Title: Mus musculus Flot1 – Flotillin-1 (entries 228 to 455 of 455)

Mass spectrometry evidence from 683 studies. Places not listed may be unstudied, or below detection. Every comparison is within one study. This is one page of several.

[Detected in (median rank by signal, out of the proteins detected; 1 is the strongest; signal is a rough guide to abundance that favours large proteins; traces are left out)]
* microglia | no. 3200 of 6300 (7 studies, 1700 to 5400)
* pancreatic islets | no. 3400 of 7200 (4 studies, 2800 to 5800)
* forepaw | no. 2400 of 3500 (1 study)
* distal colon | no. 3200 of 6000 (1 study)
* neural retina | no. 3300 of 6200 (2 studies, 2300 to 4300)
* late 2-cell embryo | no. 3000 of 5200 (2 studies, 2800 to 3200)
* liver sinusoidal endothelial cells | no. 3300 of 6500 (1 study)
* neuroblastoma tumor | no. 3800 of 8200 (2 studies, 3400 to 4100)
* T cells | no. 3400 of 6800 (2 studies, 2900 to 4000)
* anterior presomitic mesoderm | no. 3600 of 7500 (1 study)
* gastruloids | no. 3000 of 5000 (1 study)
* MII oocytes | no. 3000 of 5200 (2 studies, 2900 to 3200)
* J774A.1 cells | no. 3300 of 5900 (1 study)
* retina | no. 2900 of 4800 (7 studies, 2100 to 3700)
* N9 microglia | no. 3400 of 6300 (1 study)
* colon epithelial cells | no. 3200 of 5800 (4 studies, 2300 to 3500)
* naive CD8+ T cells | no. 3000 of 4700 (2 studies, 2500 to 3400)
* somites | no. 3800 of 7500 (1 study)
* lymph node T cells | no. 3600 of 7000 (1 study)
* late 1-cell embryo | no. 3200 of 5200 (2 studies, 3000 to 3400)
* embryonic cerebral cortex | no. 3500 of 6200 (2 studies, 3400 to 3600)
* B cells | no. 4000 of 7200 (2 studies, 3100 to 4800)
* proximal colon | no. 3700 of 5900 (1 study)
* spleen B cells | no. 3500 of 5300 (1 study)
* intestine | no. 4400 of 7800 (2 studies, 4100 to 4700)
* pluripotent stem cells | no. 4200 of 7000 (1 study)
* hematopoietic progenitor cells | no. 4100 of 6600 (1 study)
* MutuDC cells | no. 4100 of 6400 (1 study)
* ileum | no. 4000 of 6100 (1 study)
* RAW264.7 cells | no. 3900 of 5700 (2 studies, 3700 to 4100)
* testis | no. 4800 of 8400 (3 studies, 3900 to 5100)
* hippocampal graft (Homo sapiens with Mus musculus) | no. 5300 of 7600 (1 study)

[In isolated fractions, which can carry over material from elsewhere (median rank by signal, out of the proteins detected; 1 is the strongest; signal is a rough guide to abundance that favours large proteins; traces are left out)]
* bone marrow-derived dendritic cells, phagosomes | no. 120 of 2300 (1 study)
* spleen, integral membranes | no. 130 of 2200 (1 study)
* 67NR cells, extracellular vesicles | no. 75 of 510 (1 study)
* cerebral cortex, synaptic fraction | no. 140 of 1700 (1 study)
* forebrain, integral membranes | no. 160 of 1900 (1 study)
* B16-F1 cells, extracellular vesicles | no. 140 of 1500 (1 study)
* urinary bladder, integral membranes | no. 160 of 1800 (1 study)
* heart, decellularized extracellular matrix | no. 200 of 2600 (1 study)
* spinal cord, insoluble fraction | no. 240 of 3800 (1 study)
* lung, integral membranes | no. 190 of 2200 (1 study)
* brain, myelin | no. 140 of 1000 (1 study)
* heart, membranes | no. 310 of 4900 (1 study)
* hippocampus, FACS-sorted mossy fiber synaptosomes | no. 240 of 2400 (1 study)
* HCA1 hepatocellular carcinoma cells, extracellular vesicles | no. 120 of 560 (1 study)
* brain, synaptic vesicles | no. 280 of 3100 (1 study)
* brain endothelial cells, extracellular vesicles | no. 350 of 4900 (1 study)
* T-cell blasts, exosomes | no. 280 of 3100 (1 study)
* brain, membranes | no. 320 of 3900 (3 studies, 230 to 640)
* prostate dorsolateral lobe, extracellular matrix | no. 180 of 1200 (1 study)
* GT1-7 cells, mitochondria | no. 310 of 3400 (1 study)
* Melan-A cells, extracellular vesicles | no. 150 of 830 (1 study)
* brain, extracellular vesicles | no. 260 of 2100 (3 studies, 180 to 1000)
* cytotoxic T cells, extracellular vesicles | no. 230 of 1500 (1 study)
* GT1-7 cells, light organelle pellet | no. 360 of 3500 (1 study)
* B16-F10 cells, extracellular vesicles | no. 240 of 1500 (1 study)
* striatum, synaptosomes | no. 570 of 7800 (1 study)
* B16-F1R2 cells, extracellular vesicles | no. 260 of 1500 (1 study)
* heart, integral membranes | no. 230 of 1100 (1 study)
* hippocampus, synaptic membranes | no. 370 of 2900 (1 study)
* striatum synaptosomes, synaptosomes | no. 350 of 2500 (1 study)
* cerebral cortex, synaptoneurosomes | no. 540 of 5500 (2 studies, 430 to 640)
* macrophages, ribosomes | no. 280 of 1400 (1 study)
* tail tendon, soluble fraction | no. 380 of 2600 (1 study)
* hippocampus, P2 membrane fraction | no. 400 of 2900 (1 study)
* cerebral cortex, synaptosomes | no. 610 of 6400 (2 studies, 600 to 620)
* brain, synaptoneurosomes | no. 500 of 4300 (1 study)
* neocortex, polysomes | no. 350 of 2000 (1 study)
* prefrontal cortex, synaptic membranes | no. 470 of 3100 (1 study)
* bone marrow-derived macrophages, phagosomes | no. 400 of 2100 (1 study)
* C2C12 cells, nucleus | no. 680 of 5800 (1 study)
* striatum, synaptic membranes | no. 460 of 2700 (2 studies, 340 to 580)
* hippocampus, synaptosomes | no. 560 of 3900 (6 studies, 500 to 740)
* hippocampus, autophagic vesicles | no. 390 of 1800 (1 study)
* kidney, integral membranes | no. 410 of 1700 (1 study)
* brain and spinal cord, myelin | no. 650 of 4400 (1 study)
* adipocytes, extracellular vesicles | no. 420 of 1800 (1 study)
* cortical neuron neurites, neurites | no. 690 of 4500 (1 study)
* synaptosomes | no. 580 of 3000 (1 study)
* brain, synaptosomes | no. 460 of 1800 (1 study)
* T-cell blasts, T-cell immunological synaptosomes | no. 640 of 3300 (1 study)
* intestine, integral membranes | no. 500 of 1900 (1 study)
* lung, extracellular vesicles | no. 590 of 2600 (1 study)
* lung, nuclear extract | no. 1100 of 7400 (1 study)
* RAW264.7 cells, phagosomes | no. 660 of 2800 (1 study)
* brain microvessels, microvascular fragments | no. 1300 of 9100 (1 study)
* brain, mitochondria | no. 700 of 2700 (2 studies, 580 to 830)
* heart, mitochondria | no. 770 of 3000 (1 study)
* inferior colliculus, synaptosome-enriched P2 fraction | no. 1000 of 4700 (1 study)
* primary myoblasts, cytoplasm | no. 920 of 3800 (1 study)
* bone marrow neutrophils, neutrophil extracellular traps | no. 1100 of 4600 (1 study)
* cerebellum, synaptic membranes | no. 860 of 3000 (1 study)
* cortical neuron soma, soma | no. 1200 of 5800 (1 study)
* frontal cortex, synaptosomes | no. 920 of 3100 (1 study)
* gonadal white adipocytes, culture medium | no. 1400 of 6900 (1 study)
* heart left ventricle, soluble fraction | no. 1000 of 3800 (1 study)
* brown adipose tissue, mitochondria | no. 1100 of 4300 (1 study)
* cerebral cortex, cytosol | no. 1600 of 8200 (1 study)
* bone marrow neutrophils, neutrophil extracellular traps (Mus musculus with SFTS virus) | no. 1200 of 4200 (1 study)
* retina, membranes | no. 1200 of 4200 (1 study)
* mesothelial cells, membranes | no. 1500 of 6000 (1 study)
* hippocampus, cytosol | no. 1800 of 7800 (1 study)

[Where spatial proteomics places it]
* plasma membrane | cortical neurons, kidney, liver

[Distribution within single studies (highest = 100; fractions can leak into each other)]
* podocytes 100, mesangial cells 55, glomerular endothelial cells 28
* brain 100, kidney 42, liver 36
* lung 100, kidney 15, spleen 4, thymus 3
* cultured microglia 100, BV-2 cells 69, microglia 30
* brain 100, kidney 41, liver 33
* brain 100, lung 71, gonadal adipose tissue 52, subcutaneous white adipose tissue 52, down to liver 20
* sciatic nerve 100, dorsal spinal cord 89, dorsal root ganglion 70, paw skin 22
* fractions of neural stem cells: nucleus 100, cytosol 40, whole 30
* striatum 100, tectum 86, hippocampus 83, frontal cortex 81, down to cerebellum 30
* fractions of 4T1 cells: 2800 g pellet 100, large extracellular vesicles 60, small extracellular vesicles 37, blebbisomes 26, down to motile vesicles 8

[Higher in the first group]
* primary B cells from mouse lymph nodes, activated in culture; rapamycin vs no rapamycin, both with anti-IgM + anti-CD40 + IL-4: 4.2x (n=3)
* single pre-implantation mouse embryos; mTOR inhibitor (5 days) vs normal E4.5: 1.8x (n=4)
* brain of mice; aged vs postnatal day 25: 2.5x (n=3)
* brain of C57BL/6J mice; 4 weeks vs 1 week of age: 1.6x (n=9)
* interscapular brown adipose tissue of mice; high-fat diet vs normal chow diet: 1.6x (n=4)
* C2C12 mouse myotubes; sorafenib vs DMSO: 1.9x (n=3)
* CD8 T cells sorted from lymph nodes of P14 TCR-transgenic mice after in vitro peptide stimulation; PD184352 (2 uM) vs no inhibitor, both GP33-stimulated for 24 h: 1.7x (n=3)
* EpCAM+ colonic epithelial cells sorted from distal colon of C57BL/6 mice; CRM12 C. rodentium-attached cells (6 dpi) vs uninfected: 1.4x (n=3)
* distal colon of mice; treated vs untreated: 1.6x (n=8)
* mouse embryonic fibroblasts and early iPSC colonies during reprogramming with Yamanaka factors; CYLD-deficient vs wild-type, day 3 of reprogramming: 2x (n=3)
* mouse E14Tg2a embryonic stem cells; 2iL to serum/LIF for 7 days vs 2iL: 2.2x (n=3)
* mouse E14Tg2a embryonic stem cells; PD0325901 only (CHIR99021 withdrawn) for 3 days vs 2iL: 2.5x (n=3)
* mouse EPP2 pancreatic cancer cells with doxycycline-induced Cas9; 50 nM rapamycin (40 h) vs DMSO in Ctu1 knockout cells: 1.5x (n=5)
* mouse EPP2 pancreatic cancer cells with doxycycline-induced Cas9; 50 nM rapamycin (40 h) vs DMSO in Elp3 knockout cells: 1.7x (n=5)
* gastrocnemius muscle of adult male mice; COX10 knockout vs wild type: 2.1x (n=3)
* hearts of mice; Rbm20-R636Q homozygous (DCM) vs wild type, both given PBS: 1.5x (n=4)
* neutrophils differentiated from mouse Hoxb8 cells for 4 days vs mouse Hoxb8 cell-derived progenitors, before differentiation; day 4 neutrophils vs day 0 progenitors, control cells: 14x (n=3)
* immortalized bone-marrow-derived macrophages from mice; Pam3CSK4 (100 ng/mL, 6 h) vs untreated: 2.6x (n=3)
* immortalized bone-marrow-derived macrophages from mice; transfected Kdo2-lipid A (1 ng/mL, 24 h) vs untreated: 1.9x (n=3)
* immortalized bone-marrow-derived macrophages from mice; Pam3CSK4 priming then transfected Kdo2-lipid A vs untreated: 2.7x (n=3)
* immortalized bone-marrow-derived macrophages from mice; Pam3CSK4 priming then transfected lipid IVa vs untreated: 2.8x (n=3)
* inguinal white adipose tissue of adult male C57BL/6J mice; high-fat diet-induced obesity vs chow-fed control: 1.8x (n=5)
* kidney of adult mice; unilateral ureteral obstruction vs sham operation: 6.3x (n=5)
* extracted fraction of kidneys from mice; Pkd1nl/nl vs wild type: 3.7x (n=4)
* whole lenses of postnatal day 30 C57BL/6J mice vs whole lenses of postnatal day 1 C57BL/6J mice; postnatal day 30 vs postnatal day 1, wild type: 1.4x (n=3)
* Lin-negative leukemia stem cells sorted from spleens of leukemic mice; Slc6a6 (TauT) knockout vs wild type: 2.3x (n=5)
* liver of adult male CD2F1 mice; C26 tumour-bearing cachexia vs PBS control, both vehicle-treated: 2.9x (n=4)
* matrix vesicles isolated from extracellular matrix of MC3T3-E1 mouse osteoblast cultures; day 21 vs day 7 of osteogenic differentiation: 1.8x (n=3)
* acutely isolated (CD11b MACS) microglia from mice; Cln3Δex7/8 homozygous vs control, at 3 months of age: 1.5x (n=5)
* oocyte-like cells (mini-oocytes) induced in culture from mouse embryonic stem cells vs fully grown oocytes collected from ovaries of mice; 4F mini-oocytes (day 21) vs in vivo fully grown oocytes: 3x (n=3)
* oocyte-like cells (mini-oocytes) induced in culture from mouse embryonic stem cells vs fully grown oocytes collected from ovaries of mice; 8F mini-oocytes (day 21) vs in vivo fully grown oocytes: 2.6x (n=3)
* MutuDC dendritic cell line from mouse; CpG vs mock: 3.4x (n=3)
* primary hepatocytes isolated from liver of adult male C57BL/6NTac mice and 2D-cultured vs liver of adult male C57BL/6NTac mice; 24 h 2D culture of primary hepatocytes vs whole liver: 2.3x (n=8)
* primary myoblasts isolated from mouse gastrocnemius muscle and expanded in culture; ERK inhibitor (24 h) vs DMSO: 1.6x (n=3)
* mouse RAW264.7 macrophage cell line; IFN-γ and LPS (24 h) vs untreated: 3.1x (n=3, technical repeats)
* RAW264.7-Dox-Cas9 mouse macrophage cells with Cas9 induced by doxycycline; Psmb7 knockout vs ROSA control knockout, untreated: 2.1x (n=3)
* RAW264.7-Dox-Cas9 mouse macrophage cells with Cas9 induced by doxycycline; Psmb7 knockout vs ROSA control knockout, both stimulated with LPS: 1.7x (n=3)
* sorted male germ cells from mouse testis; round spermatids vs late diplotene spermatocytes: 3.1x (n=3)
* skeletal muscle of C57BL/6N mice; CAG-TFAM overexpression vs control: 2.1x (n=4)
* striatum of mice; R6/2 vs non-carrier, both with astrocyte-targeted ZFP: 1.5x (n=3)
* testes of adult mice; Mov10l1 conditional knockout vs littermate control: 1.8x (n=5)

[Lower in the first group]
* primary B cells from mouse lymph nodes; activated vs naive: 4.2x (n=3)
* B cells purified from lymph nodes of adult C57BL/6 mice; anti-IgM + anti-CD40 (40 h) vs naive: 1.7x (n=3)
* single pre-implantation mouse embryos; L-carnitine vs none, both under mTOR inhibitor for 2 days: 1.6x (n=5)
* single pre-implantation mouse embryos; FOXO inhibitor vs none, both under mTOR inhibitor for 5 days: 2x (n=4)
* FACS-sorted blood progenitor cells from mice; GATA-2 -77 enhancer mutant vs wild type: 1.7x (n=3)
* membrane fraction of bone marrow cells from INR leukemic mice co-cultured with bone marrow endothelial cells; Compound 27 Elovl1 inhibitor (7 days) vs vehicle: 1.6x (n=3)
* CD8+ T cells from wild-type mice; CD3/CD28 stimulation for 48 h vs not stimulated, Foxk1 knockout: 2.4x (n=4)
* mouse embryonic fibroblasts and early iPSC colonies during reprogramming with Yamanaka factors; day 3 vs day 0 of reprogramming, wild-type: 3.6x (n=3)
* mouse embryonic fibroblasts and early iPSC colonies during reprogramming with Yamanaka factors; day 3 vs day 0 of reprogramming, CYLD-deficient: 2x (n=3)
* mouse embryonic stem cells (E14TG2a) differentiated towards epiblast-like cells; 48 h of epiblast-like cell induction vs untreated: 3.3x (n=4)
* epididymal visceral white adipose tissue of mice; 4 weeks high-fat diet then 4 weeks chow vs 8 weeks regular chow: 2.1x (n=5)
* mouse embryonic stem cell-derived gastruloids; 72 h vs 0 h: 6.8x (n=3)
* mouse embryonic stem cell-derived gastruloids; 96 h vs 0 h: 3.7x (n=3)
* mouse embryonic stem cell-derived gastruloids; 120 h vs 0 h: 2.7x (n=3)
* mouse embryonic stem cell-derived gastruloids; 48 h vs 0 h: 6.4x (n=3)
* medium conditioned for 24 h by gonadal white adipose tissue adipocytes from high-fat-diet-fed mice; medium from Atg7 knockout adipocytes vs medium from wild type adipocytes, both on high-fat diet: 2x (n=4)
* leukemia stem cell-enriched GFP+Kit+ bone marrow cells from mice transplanted with LSK cells transduced with an oncogene; AML1-ETO-driven vs MLL-AF9-driven leukemia: 2.9x (n=4)
* mitochondria isolated from liver of adult C3H/HeJ mice; DEN-induced tumor vs saline-treated liver: 2.1x (n=8)
* mitochondria isolated from liver of adult C3H/HeJ mice; DEN-induced tumor vs nontumor tissue of DEN-treated mice: 1.6x (n=9)
* liver of C57BL/6N-background mice; Apc/Smad4 intestinal cancer cachexia vs wild-type littermates, females: 1.8x (n=2)
* liver of C57BL/6N-background mice; Apc/Smad4 intestinal cancer cachexia vs wild-type littermates, males: 1.8x (n=2)
* liver of adult male C57BL/6J mice; high-fat diet vs normal chow diet: 1.7x (n=2)
* livers of adult female mice after 24 h fasting; hepatocyte Tsc1 knockout with RagA GTP vs wild type: 1.4x (n=4)
* cytoplasmic fraction of livers from 3-month-old C57BL/6 mice; hepatocyte-specific Atg7 knockout vs control: 3.1x
* cultured primary mouse mast cells; IL-4 and IL-33 vs untreated: 1.6x (n=4)
* cultured primary mouse mast cells; IgE, IL-4 and IL-33 vs untreated: 1.5x (n=4)
* mouse MBEC4 brain microvascular endothelial cells; low arginine vs normal arginine medium, both with DMSO: 2x (n=3)
* mouse MBEC4 brain microvascular endothelial cells; low arginine vs normal arginine medium, both with GCN2iB: 1.6x (n=3)
* purified monocytic myeloid-derived suppressor cells differentiated ex vivo from bone marrow of C57BL/6 mice vs ex vivo differentiated bone marrow-derived myeloid cells of C57BL/6 mice cultured in B16F0-MCSF conditioned medium; monocytic MDSC vs TAM: 2.2x (n=3)
* mouse NIH-3T3 fibroblasts; valinomycin vs vehicle: 7.3x (n=3)
* right ventricle of adult mice; chronic hypoxia vs standard chow diet (normoxia): 1.6x (n=4)
* sorted male germ cells from mouse testis; early pachytene vs zygotene spermatocytes: 2x (n=3)
* in vitro differentiated Th17 T cells from mouse; Stat3 S727 mutant vs wild type: 4.6x (n=4)
* visceral white adipose tissue of adult male C57BL/6 mice; high-fat diet vs control diet: 1.6x (n=6)

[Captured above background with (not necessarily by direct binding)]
* anti-FLAG pull-downs from mouse C2C12 myotubes differentiated for 72 h and transduced with retrovirus; VGLL3-Flag pull-down vs empty vector control, differentiated myotubes: 2.1x (n=3)
* anti-Caveolin3 pull-downs from mouse cardiomyocyte cell culture vs anti-IgG pull-downs from mouse cardiomyocyte cell culture; Caveolin3 pull-down vs IgG control: 2.5x (n=6)
* anti-HA pull-downs from SV40-immortalized mouse embryonic fibroblasts; HA-ATP6V1B2 pull-down vs empty vector control: 8.7x (n=4)
* anti-HA pull-downs from immortalized mouse embryonic fibroblasts; LysoTag lysosome IP vs mock IP, VPS35 D620N: 9.4x (n=6)
* anti-HA pull-downs from homozygous VPS35 D620N knock-in mouse embryonic fibroblasts; LysoTag lysosome IP vs mock IP: 7x (n=6)
* lysosomal immunoprecipitates from doxycycline-inducible Cas9 mouse embryonic fibroblasts expressing TMEM192 tags; TMEM192-3xHA Lyso-IP vs TMEM192-2xFlag control IP: 2x (n=4)
* acyl-biotin exchange pull-downs from immortalized mouse bone marrow-derived macrophages; hydroxylamine-treated vs no-hydroxylamine control, untreated cells: quantified only in untreated HA+ (n=3)
* acyl-biotin exchange pull-downs from immortalized mouse bone marrow-derived macrophages; hydroxylamine-treated vs no-hydroxylamine control, LPS-stimulated cells: quantified only in LPS HA+ (n=3)
* anti-HA lysosome immunoprecipitates from mouse Neuro-2a neuroblastoma cells; TMEM192-3xHA anti-HA LysoIP vs untagged background, cells without human APOE: 17x (n=3)
* anti-HA lysosome immunoprecipitates from mouse Neuro-2a neuroblastoma cells; TMEM192-3xHA anti-HA LysoIP vs untagged background, cells expressing human APOE3: 12x (n=3)
* anti-HA lysosome immunoprecipitates from mouse Neuro-2a neuroblastoma cells; TMEM192-3xHA anti-HA LysoIP vs untagged background, cells expressing human APOE4: 15x (n=3)
* streptavidin pull-downs from plantar paw skin of adult mice fed biotin water; Advillin-Cre TurboID vs Cre-negative control, both given biotin water: quantified only in TurboID peripheral terminals (n=9)

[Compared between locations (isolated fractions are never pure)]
* extracellular vesicles from mouse 4T1 breast cancer cells; MoVes vs small EVs: 4.2x lower (n=3)
* extracellular vesicles from mouse 4T1 breast cancer cells; MoVes vs large EVs: 8.8x lower (n=3)
* Mus musculus; brain capillary fraction vs whole brain lysate: 2.3x lower (n=4)
* Mus musculus; isolated brain endothelial cells vs full brain tissue: 4.3x lower (n=4)
* Mus musculus synaptic membranes; cerebellum vs hippocampus, males: 2.5x lower (n=4)
* Mus musculus; cerebellum vs frontal cortex: 2.7x lower (n=8)
* Mus musculus; cTECs vs mTECs: 1.3x higher (n=3)
* Mus musculus; distal vs proximal colon epithelium: 1.5x higher (n=4)
* Mus musculus; kidney vs brain: 2.4x lower (n=2)
* Mus musculus; kidney vs brain: 2.5x lower (n=2)
* heart tissue of mice; left atrium vs left ventricle: 2x higher (n=3)
* hepatocytes sorted by CD73 and E-cadherin from mouse liver; lobule layer 8 vs lobule layer 1: 1.6x lower (n=5)
* Mus musculus; liver vs brain: 2.8x lower (n=2)
* Mus musculus; liver vs brain: 3x lower (n=2)
* Mus musculus; lung vs kidney: 5.8x higher (n=3)
* Mus musculus membranes; lung vs liver: 2.7x higher (n=3)
* Mus musculus nuclear extract; lung vs liver, ZT7: 2.9x higher (n=3)
* Mus musculus nuclear extract; lung vs liver, ZT10: 2.5x higher (n=3)
* Mus musculus; mesangial cells vs endothelial cells: 2x higher (n=5)
* mouse neural stem cells; nucleus vs whole cell input: 3.3x higher (n=4)
* mouse neural stem cells; nucleus vs cytosol: 2.4x higher (n=4)
* Mus musculus; sorted mast cells vs total peritoneal exudate cells: 1.9x higher (n=6)
* Mus musculus; podocytes vs endothelial cells: 3.6x higher (n=5)
* Mus musculus T-cell blasts; TIS vs parental cell lysate: 2.3x higher (n=3)
* Mus musculus T-cell blasts; exosomes vs parental cell lysate: 11x higher (n=3)
* Mus musculus T-cell blasts; TIS vs parental cell lysate: 4.1x higher (n=3)
* Mus musculus T-cell blasts; exosomes vs parental cell lysate: 6.4x higher (n=3)